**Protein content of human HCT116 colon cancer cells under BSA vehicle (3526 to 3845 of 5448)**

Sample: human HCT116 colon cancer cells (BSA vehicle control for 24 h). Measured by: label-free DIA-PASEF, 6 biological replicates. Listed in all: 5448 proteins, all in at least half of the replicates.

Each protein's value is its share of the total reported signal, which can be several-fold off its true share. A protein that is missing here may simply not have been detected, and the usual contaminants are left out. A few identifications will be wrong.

3526. BAG5 BAG family molecular chaperone regulator 5 | 27 ppm
3527. PQBP1 Polyglutamine-binding protein 1 | 27 ppm
3528. WRAP53 Telomerase Cajal body protein 1 | 27 ppm
3529. INTS4 Integrator complex subunit 4 | 27 ppm
3530. SLC25A19 Mitochondrial thiamine pyrophosphate carrier | 27 ppm
3531. CDC34 Ubiquitin-conjugating enzyme E2 R1 | 27 ppm
3532. ASRGL1 Isoaspartyl peptidase/L-asparaginase | 27 ppm
3533. ERMP1 Endoplasmic reticulum metallopeptidase 1 | 27 ppm
3534. SCFD2 Sec1 family domain-containing protein 2 | 27 ppm
3535. CLYBL Citramalyl-CoA lyase, mitochondrial | 27 ppm
3536. TNKS1BP1 182 kDa tankyrase-1-binding protein | 27 ppm
3537. LHPP Phospholysine phosphohistidine inorganic pyrophosphate phosphatase | 27 ppm
3538. EIPR1 EARP and GARP complex-interacting protein 1 | 27 ppm
3539. CDC42BPA Serine/threonine-protein kinase MRCK alpha | 27 ppm
3540. NCS1 Neuronal calcium sensor 1 | 27 ppm
3541. GALNT7 N-acetylgalactosaminyltransferase 7 | 27 ppm
3542. UGT8 2-hydroxyacylsphingosine 1-beta-galactosyltransferase | 27 ppm
3543. ECE1 Endothelin-converting enzyme 1 | 27 ppm
3544. RIOK2 Serine/threonine-protein kinase RIO2 | 27 ppm
3545. C17orf75 Protein Njmu-R1 | 27 ppm
3546. NFS1 Cysteine desulfurase | 27 ppm
3547. DVL2 Segment polarity protein dishevelled homolog DVL-2 | 27 ppm
3548. PITHD1 PITH domain-containing protein 1 | 27 ppm
3549. BAZ2A Bromodomain adjacent to zinc finger domain protein 2A | 27 ppm
3550. ASB6 Ankyrin repeat and SOCS box protein 6 | 27 ppm
3551. TSC22D1 TSC22 domain family protein 1 | 27 ppm
3552. AHNAK2 Protein AHNAK2 | 27 ppm
3553. LANCL2 LanC-like protein 2 | 27 ppm
3554. SPECC1L Cytospin-A | 27 ppm
3555. MISP Mitotic interactor and substrate of PLK1 | 27 ppm
3556. ERGIC3 Endoplasmic reticulum-Golgi intermediate compartment protein 3 | 27 ppm
3557. ASCC1 Activating signal cointegrator 1 complex subunit 1 | 27 ppm
3558. CSRP2 Cysteine and glycine-rich protein 2 | 27 ppm
3559. SDC4 Syndecan-4 | 27 ppm
3560. AACS Acetoacetyl-CoA synthetase | 27 ppm
3561. TRMU Mitochondrial tRNA-specific 2-thiouridylase 1 | 27 ppm
3562. CARMIL1 F-actin-uncapping protein LRRC16A | 27 ppm
3563. ESPN Espin | 27 ppm
3564. KIF21A Kinesin-like protein KIF21A | 27 ppm
3565. POP4 Ribonuclease P protein subunit p29 | 27 ppm
3566. GNAQ Guanine nucleotide-binding protein G(q) subunit alpha | 27 ppm
3567. VPS37B Vacuolar protein sorting-associated protein 37B | 27 ppm
3568. MIS18A Protein Mis18-alpha | 27 ppm
3569. HAUS5 HAUS augmin-like complex subunit 5 | 27 ppm
3570. GSTZ1 Maleylacetoacetate isomerase | 27 ppm
3571. GATAD2B Transcriptional repressor p66-beta | 27 ppm
3572. BCL2L13 Bcl-2-like protein 13 | 27 ppm
3573. GLTP Glycolipid transfer protein | 27 ppm
3574. LRCH1 Leucine-rich repeat and calponin homology domain-containing protein 1 | 26 ppm
3575. ZNF593 Zinc finger protein 593 | 26 ppm
3576. SMC5 Structural maintenance of chromosomes protein 5 | 26 ppm
3577. CUSTOS Protein CUSTOS | 26 ppm
3578. LDAH Lipid droplet-associated hydrolase | 26 ppm
3579. CNOT3 CCR4-NOT transcription complex subunit 3 | 26 ppm
3580. VPS45 Vacuolar protein sorting-associated protein 45 | 26 ppm
3581. FTSJ1 tRNA (cytidine(32)/guanosine(34)-2'-O)-methyltransferase | 26 ppm
3582. MED17 Mediator of RNA polymerase II transcription subunit 17 | 26 ppm
3583. ARL8A ADP-ribosylation factor-like protein 8A | 26 ppm
3584. THNSL1 Threonine synthase-like 1 | 26 ppm
3585. HS2ST1 Heparan sulfate 2-O-sulfotransferase 1 | 26 ppm
3586. ZMIZ1 Zinc finger MIZ domain-containing protein 1 | 26 ppm
3587. BUD23 18S rRNA (guanine-N(7))-methyltransferase | 26 ppm
3588. EDEM3 ER degradation-enhancing alpha-mannosidase-like protein 3 | 26 ppm
3589. FER Tyrosine-protein kinase Fer | 26 ppm
3590. INTS6 Integrator complex subunit 6 | 26 ppm
3591. NAPG Gamma-soluble NSF attachment protein | 26 ppm
3592. AKT1S1 Proline-rich AKT1 substrate 1 | 26 ppm
3593. NME7 Nucleoside diphosphate kinase homolog 7 | 26 ppm
3594. GOLGA7 Golgin subfamily A member 7 | 26 ppm
3595. DDRGK1 DDRGK domain-containing protein 1 | 26 ppm
3596. ATG16L1 Autophagy-related protein 16-1 | 26 ppm
3597. PIK3C3 Phosphatidylinositol 3-kinase catalytic subunit type 3 | 26 ppm
3598. MED15 Mediator of RNA polymerase II transcription subunit 15 | 26 ppm
3599. USE1 Vesicle transport protein USE1 | 26 ppm
3600. SRC Proto-oncogene tyrosine-protein kinase Src | 26 ppm
3601. TRIM24 Transcription intermediary factor 1-alpha | 26 ppm
3602. EIF2D Eukaryotic translation initiation factor 2D | 26 ppm
3603. LPP Lipoma-preferred partner | 26 ppm
3604. POLE2 DNA polymerase epsilon subunit 2 | 26 ppm
3605. MARCHF5 E3 ubiquitin-protein ligase MARCHF5 | 26 ppm
3606. HSD17B8 (3R)-3-hydroxyacyl-CoA dehydrogenase | 26 ppm
3607. MPHOSPH6 M-phase phosphoprotein 6 | 26 ppm
3608. SFXN3 Sideroflexin-3 | 26 ppm
3609. YJU2 Splicing factor YJU2 | 26 ppm
3610. C5orf22 UPF0489 protein C5orf22 | 26 ppm
3611. SPATS2 Spermatogenesis-associated serine-rich protein 2 | 26 ppm
3612. EMC3 ER membrane protein complex subunit 3 | 26 ppm
3613. EIF4E2 Eukaryotic translation initiation factor 4E type 2 | 26 ppm
3614. WDR55 WD repeat-containing protein 55 | 26 ppm
3615. TSEN34 tRNA-splicing endonuclease subunit Sen34 | 26 ppm
3616. DERL2 Derlin-2 | 26 ppm
3617. RDH14 Retinol dehydrogenase 14 | 26 ppm
3618. ESRP2 Epithelial splicing regulatory protein 2 | 26 ppm
3619. NEPRO Nucleolus and neural progenitor protein | 26 ppm
3620. PEX3 Peroxisomal biogenesis factor 3 | 26 ppm
3621. PTBP3 Polypyrimidine tract-binding protein 3 | 26 ppm
3622. BRD2 Bromodomain-containing protein 2 | 26 ppm
3623. ILVBL 2-hydroxyacyl-CoA lyase 2 | 26 ppm
3624. ZNF598 E3 ubiquitin-protein ligase ZNF598 | 25 ppm
3625. INTS2 Integrator complex subunit 2 | 25 ppm
3626. ADO 2-aminoethanethiol dioxygenase | 25 ppm
3627. PIGT GPI-anchor transamidase component PIGT | 25 ppm
3628. XRN1 5'-3' exoribonuclease 1 | 25 ppm
3629. DHX8 ATP-dependent RNA helicase DHX8 | 25 ppm
3630. EXOC3 Exocyst complex component 3 | 25 ppm
3631. REPS1 RalBP1-associated Eps domain-containing protein 1 | 25 ppm
3632. CUEDC1 CUE domain-containing protein 1 | 25 ppm
3633. CHURC1 Protein Churchill | 25 ppm
3634. NAA16 N-alpha-acetyltransferase 16, NatA auxiliary subunit | 25 ppm
3635. SPAG1 Sperm-associated antigen 1 | 25 ppm
3636. NDRG2 Protein NDRG2 | 25 ppm
3637. WDR4 tRNA (guanine-N(7)-)-methyltransferase non-catalytic subunit WDR4 | 25 ppm
3638. SACS Sacsin | 25 ppm
3639. SIRT1 NAD-dependent protein deacetylase sirtuin-1 | 25 ppm
3640. LRCH3 DISP complex protein LRCH3 | 25 ppm
3641. PTCD1 Pentatricopeptide repeat-containing protein 1, mitochondrial | 25 ppm
3642. CCDC134 Coiled-coil domain-containing protein 134 | 25 ppm
3643. PEF1 Peflin | 25 ppm
3644. ZNF624 Zinc finger protein 624 | 25 ppm
3645. GLT8D1 Glycosyltransferase 8 domain-containing protein 1 | 25 ppm
3646. SNRNP27 U4/U6.U5 small nuclear ribonucleoprotein 27 kDa protein | 25 ppm
3647. PCCA Propionyl-CoA carboxylase alpha chain, mitochondrial | 25 ppm
3648. MORF4L2 Mortality factor 4-like protein 2 | 25 ppm
3649. MAPRE2 Microtubule-associated protein RP/EB family member 2 | 25 ppm
3650. CARMIL2 Capping protein, Arp2/3 and myosin-I linker protein 2 | 25 ppm
3651. PRKACA cAMP-dependent protein kinase catalytic subunit alpha | 25 ppm
3652. AP1G2 AP-1 complex subunit gamma-like 2 | 25 ppm
3653. DHRS4 Dehydrogenase/reductase SDR family member 4 | 25 ppm
3654. NEK7 Serine/threonine-protein kinase Nek7 | 25 ppm
3655. DDX55 ATP-dependent RNA helicase DDX55 | 25 ppm
3656. PNPLA6 Patatin-like phospholipase domain-containing protein 6 | 25 ppm
3657. VPS26B Vacuolar protein sorting-associated protein 26B | 25 ppm
3658. CYBC1 Cytochrome b-245 chaperone 1 | 25 ppm
3659. DPH1 2-(3-amino-3-carboxypropyl)histidine synthase subunit 1 | 25 ppm
3660. MSTO1 Protein misato homolog 1 | 25 ppm
3661. NBAS NBAS subunit of NRZ tethering complex | 25 ppm
3662. CEP55 Centrosomal protein of 55 kDa | 25 ppm
3663. GOSR2 Golgi SNAP receptor complex member 2 | 25 ppm
3664. IFT27 Intraflagellar transport protein 27 homolog | 25 ppm
3665. GGA1 ADP-ribosylation factor-binding protein GGA1 | 25 ppm
3666. RNASEH2A Ribonuclease H2 subunit A | 25 ppm
3667. NCAPG2 Condensin-2 complex subunit G2 | 25 ppm
3668. MFSD10 Major facilitator superfamily domain-containing protein 10 | 25 ppm
3669. SUPT7L STAGA complex 65 subunit gamma | 25 ppm
3670. FIBP Acidic fibroblast growth factor intracellular-binding protein | 25 ppm
3671. TAOK1 Serine/threonine-protein kinase TAO1 | 25 ppm
3672. GALNT1 Polypeptide N-acetylgalactosaminyltransferase 1 | 25 ppm
3673. POGLUT3 Protein O-glucosyltransferase 3 | 25 ppm
3674. CNOT2 CCR4-NOT transcription complex subunit 2 | 25 ppm
3675. CFAP298 Cilia- and flagella-associated protein 298 | 25 ppm
3676. SMURF2 E3 ubiquitin-protein ligase SMURF2 | 25 ppm
3677. VRK2 Serine/threonine-protein kinase VRK2 | 25 ppm
3678. MAPKAPK2 MAP kinase-activated protein kinase 2 | 25 ppm
3679. CCN1 CCN family member 1 | 25 ppm
3680. ALDH16A1 Aldehyde dehydrogenase family 16 member A1 | 25 ppm
3681. ERG28 Ergosterol biosynthetic protein 28 homolog | 25 ppm
3682. INPP1 Inositol polyphosphate 1-phosphatase | 25 ppm
3683. TMEM223 Transmembrane protein 223 | 25 ppm
3684. FLAD1 FAD synthase | 25 ppm
3685. AKAP8 A-kinase anchor protein 8 | 25 ppm
3686. CEP43 Centrosomal protein 43 | 25 ppm
3687. ERF ETS domain-containing transcription factor ERF | 25 ppm
3688. YTHDF1 YTH domain-containing family protein 1 | 25 ppm
3689. PI4K2A Phosphatidylinositol 4-kinase type 2-alpha | 25 ppm
3690. OXSM 3-oxoacyl-[acyl-carrier-protein] synthase, mitochondrial | 25 ppm
3691. DNAJB12 DnaJ homolog subfamily B member 12 | 24 ppm
3692. CDC42BPG Serine/threonine-protein kinase MRCK gamma | 24 ppm
3693. MPI Mannose-6-phosphate isomerase | 24 ppm
3694. LAMC1 Laminin subunit gamma-1 | 24 ppm
3695. BCKDK Branched-chain alpha-ketoacid dehydrogenase kinase | 24 ppm
3696. CYB561 Transmembrane ascorbate-dependent reductase CYB561 | 24 ppm
3697. CADM4 Cell adhesion molecule 4 | 24 ppm
3698. DAG1 Dystroglycan 1 | 24 ppm
3699. SPRYD4 SPRY domain-containing protein 4 | 24 ppm
3700. EPN2 Epsin-2 | 24 ppm
3701. NTHL1 Endonuclease III-like protein 1 | 24 ppm
3702. TRMT1L tRNA (guanine(27)-N(2))-dimethyltransferase | 24 ppm
3703. CTDSPL CTD small phosphatase-like protein | 24 ppm
3704. FAM114A1 Protein NOXP20 | 24 ppm
3705. COG2 Conserved oligomeric Golgi complex subunit 2 | 24 ppm
3706. SLC25A32 Solute carrier family 25 member 32 | 24 ppm
3707. EGLN1 Egl nine homolog 1 | 24 ppm
3708. SNX8 Sorting nexin-8 | 24 ppm
3709. STIM1 Stromal interaction molecule 1 | 24 ppm
3710. PIP4K2B Phosphatidylinositol 5-phosphate 4-kinase type-2 beta | 24 ppm
3711. TOR1A Torsin-1A | 24 ppm
3712. TMEM30A Cell cycle control protein 50A | 24 ppm
3713. HNRNPH2 Heterogeneous nuclear ribonucleoprotein H2 | 24 ppm
3714. HDHD2 Haloacid dehalogenase-like hydrolase domain-containing protein 2 | 24 ppm
3715. ERCC3 General transcription and DNA repair factor IIH helicase/translocase subunit XPB | 24 ppm
3716. FOCAD Focadhesin | 24 ppm
3717. GLMN Glomulin | 24 ppm
3718. IRF3 Interferon regulatory factor 3 | 24 ppm
3719. INF2 Inverted formin-2 | 24 ppm
3720. TSPYL1 Testis-specific Y-encoded-like protein 1 | 24 ppm
3721. STAM2 Signal transducing adapter molecule 2 | 24 ppm
3722. ABCC4 ATP-binding cassette sub-family C member 4 | 24 ppm
3723. TAF9 Transcription initiation factor TFIID subunit 9 | 24 ppm
3724. ADPGK ADP-dependent glucokinase | 24 ppm
3725. SMG8 Nonsense-mediated mRNA decay factor SMG8 | 24 ppm
3726. RXRB Retinoic acid receptor RXR-beta | 24 ppm
3727. PCF11 Pre-mRNA cleavage complex 2 protein Pcf11 | 24 ppm
3728. RNF214 RING finger protein 214 | 24 ppm
3729. PTPN12 Tyrosine-protein phosphatase non-receptor type 12 | 24 ppm
3730. MAEA E3 ubiquitin-protein transferase MAEA | 24 ppm
3731. STRN Striatin | 24 ppm
3732. PHC2 Polyhomeotic-like protein 2 | 24 ppm
3733. LAMTOR3 Ragulator complex protein LAMTOR3 | 24 ppm
3734. AAR2 Protein AAR2 homolog | 24 ppm
3735. PAWR PRKC apoptosis WT1 regulator protein | 24 ppm
3736. GLYR1 Cytokine-like nuclear factor N-PAC | 24 ppm
3737. FBXO6 F-box only protein 6 | 24 ppm
3738. ANO1 Anoctamin-1 | 24 ppm
3739. RAD18 E3 ubiquitin-protein ligase RAD18 | 24 ppm
3740. ABCB7 Iron-sulfur clusters transporter ABCB7, mitochondrial | 24 ppm
3741. UBIAD1 UbiA prenyltransferase domain-containing protein 1 | 24 ppm
3742. MAD1L1 Mitotic spindle assembly checkpoint protein MAD1 | 24 ppm
3743. SMTN Smoothelin | 24 ppm
3744. DICER1 Endoribonuclease Dicer | 24 ppm
3745. CYB5R2 NADH-cytochrome b5 reductase 2 | 24 ppm
3746. PEX11B Peroxisomal membrane protein 11B | 24 ppm
3747. FAM120B Constitutive coactivator of peroxisome proliferator-activated receptor gamma | 24 ppm
3748. MON2 Protein MON2 homolog | 24 ppm
3749. ECD Protein ecdysoneless homolog | 24 ppm
3750. PPIL3 Peptidyl-prolyl cis-trans isomerase-like 3 | 24 ppm
3751. PIP5K1A Phosphatidylinositol 4-phosphate 5-kinase type-1 alpha | 24 ppm
3752. MRPL49 Large ribosomal subunit protein mL49 | 24 ppm
3753. MIEN1 Migration and invasion enhancer 1 | 24 ppm
3754. MLLT1 Protein ENL | 24 ppm
3755. CAAP1 Caspase activity and apoptosis inhibitor 1 | 24 ppm
3756. ATP5PF ATP synthase peripheral stalk subunit F6, mitochondrial | 24 ppm
3757. FAHD2A Oxaloacetate tautomerase FAHD2A, mitochondrial | 24 ppm
3758. PDRG1 p53 and DNA damage-regulated protein 1 | 24 ppm
3759. DOCK5 Dedicator of cytokinesis protein 5 | 24 ppm
3760. ZC3H13 Zinc finger CCCH domain-containing protein 13 | 24 ppm
3761. UBQLN4 Ubiquilin-4 | 23 ppm
3762. CDC42EP4 Cdc42 effector protein 4 | 23 ppm
3763. CHTF18 Chromosome transmission fidelity protein 18 homolog | 23 ppm
3764. FAH Fumarylacetoacetase | 23 ppm
3765. GINS1 DNA replication complex GINS protein PSF1 | 23 ppm
3766. STRIP1 Striatin-interacting protein 1 | 23 ppm
3767. STRBP Spermatid perinuclear RNA-binding protein | 23 ppm
3768. SERF2 Small EDRK-rich factor 2 | 23 ppm
3769. CGN Cingulin | 23 ppm
3770. HEATR6 HEAT repeat-containing protein 6 | 23 ppm
3771. IRF2BPL Probable E3 ubiquitin-protein ligase IRF2BPL | 23 ppm
3772. FBXO7 F-box only protein 7 | 23 ppm
3773. UBP1 Upstream-binding protein 1 | 23 ppm
3774. MRPS14 Small ribosomal subunit protein uS14m | 23 ppm
3775. RDH10 Retinol dehydrogenase 10 | 23 ppm
3776. SPRYD7 SPRY domain-containing protein 7 | 23 ppm
3777. CD320 CD320 antigen | 23 ppm
3778. HPS6 BLOC-2 complex member HPS6 | 23 ppm
3779. TIMELESS Protein timeless homolog | 23 ppm
3780. CTTNBP2NL CTTNBP2 N-terminal-like protein | 23 ppm
3781. RAB3D Ras-related protein Rab-3D | 23 ppm
3782. L3MBTL3 Lethal(3)malignant brain tumor-like protein 3 | 23 ppm
3783. BUB1 Mitotic checkpoint serine/threonine-protein kinase BUB1 | 23 ppm
3784. TBC1D2 TBC1 domain family member 2A | 23 ppm
3785. MSMO1 Methylsterol monooxygenase 1 | 23 ppm
3786. DHX34 Probable ATP-dependent RNA helicase DHX34 | 23 ppm
3787. GTSE1 G2 and S phase-expressed protein 1 | 23 ppm
3788. UPP1 Uridine phosphorylase 1 | 23 ppm
3789. PREPL Prolyl endopeptidase-like | 23 ppm
3790. NVL Nuclear valosin-containing protein-like | 23 ppm
3791. PSME3IP1 PSME3-interacting protein | 23 ppm
3792. PIN1 Peptidyl-prolyl cis-trans isomerase NIMA-interacting 1 | 23 ppm
3793. NSMCE2 E3 SUMO-protein ligase NSE2 | 23 ppm
3794. ADD3 Gamma-adducin | 23 ppm
3795. PATL1 Protein PAT1 homolog 1 | 23 ppm
3796. TRPC4AP Short transient receptor potential channel 4-associated protein | 23 ppm
3797. CDKN2AIP CDKN2A-interacting protein | 23 ppm
3798. FAM83F Protein FAM83F | 23 ppm
3799. ANAPC2 Anaphase-promoting complex subunit 2 | 23 ppm
3800. INTS10 Integrator complex subunit 10 | 23 ppm
3801. GCFC2 Intron Large complex component GCFC2 | 23 ppm
3802. RAI14 Ankycorbin | 23 ppm
3803. POLR2C DNA-directed RNA polymerase II subunit RPB3 | 23 ppm
3804. TASOR2 Protein TASOR 2 | 23 ppm
3805. RXRA Retinoic acid receptor RXR-alpha | 23 ppm
3806. ZNF185 Zinc finger protein 185 | 23 ppm
3807. TIA1 Cytotoxic granule associated RNA binding protein TIA1 | 23 ppm
3808. LMAN2L VIP36-like protein | 23 ppm
3809. KDSR 3-ketodihydrosphingosine reductase | 23 ppm
3810. CMAS N-acylneuraminate cytidylyltransferase | 23 ppm
3811. CEP97 Centrosomal protein of 97 kDa | 23 ppm
3812. LNPK Endoplasmic reticulum junction formation protein lunapark | 23 ppm
3813. CBX2 Chromobox protein homolog 2 | 23 ppm
3814. CRYBG1 Beta/gamma crystallin domain-containing protein 1 | 23 ppm
3815. MTARC1 Mitochondrial amidoxime-reducing component 1 | 23 ppm
3816. PPP2R5C Serine/threonine-protein phosphatase 2A 56 kDa regulatory subunit gamma isoform | 23 ppm
3817. SLC38A10 Solute carrier family 38 member 10 | 23 ppm
3818. GHDC GH3 domain-containing protein | 23 ppm
3819. LGMN Legumain | 23 ppm
3820. SLC5A6 Sodium-dependent multivitamin transporter | 23 ppm
3821. USP36 Ubiquitin carboxyl-terminal hydrolase 36 | 23 ppm
3822. ACSF3 Malonate--CoA ligase ACSF3, mitochondrial | 23 ppm
3823. VPS35L VPS35 endosomal protein-sorting factor-like | 23 ppm
3824. CLASP2 CLIP-associating protein 2 | 23 ppm
3825. GLRX5 Glutaredoxin-related protein 5, mitochondrial | 23 ppm
3826. TCF20 Transcription factor 20 | 23 ppm
3827. UAP1L1 UDP-N-acetylhexosamine pyrophosphorylase-like protein 1 | 23 ppm
3828. SLC52A2 Solute carrier family 52, riboflavin transporter, member 2 | 23 ppm
3829. DPYSL5 Dihydropyrimidinase-related protein 5 | 23 ppm
3830. MED12 Mediator of RNA polymerase II transcription subunit 12 | 23 ppm
3831. ZNF384 Zinc finger protein 384 | 23 ppm
3832. EMC4 ER membrane protein complex subunit 4 | 23 ppm
3833. CCDC59 Thyroid transcription factor 1-associated protein 26 | 23 ppm
3834. C12orf57 Protein C10 | 23 ppm
3835. ERLEC1 Endoplasmic reticulum lectin 1 | 23 ppm
3836. RBMX2 RNA-binding motif protein, X-linked 2 | 22 ppm
3837. TMTC3 Protein O-mannosyl-transferase TMTC3 | 22 ppm
3838. IREB2 Iron-responsive element-binding protein 2 | 22 ppm
3839. SHOC2 Leucine-rich repeat protein SHOC-2 | 22 ppm
3840. IMPACT Protein IMPACT | 22 ppm
3841. ARHGAP27 Rho GTPase-activating protein 27 | 22 ppm
3842. TRMT61A tRNA (adenine(58)-N(1))-methyltransferase catalytic subunit TRMT61A | 22 ppm
3843. WDR89 WD repeat-containing protein 89 | 22 ppm
3844. TBC1D23 TBC1 domain family member 23 | 22 ppm
3845. EEFSEC Selenocysteine-specific elongation factor | 22 ppm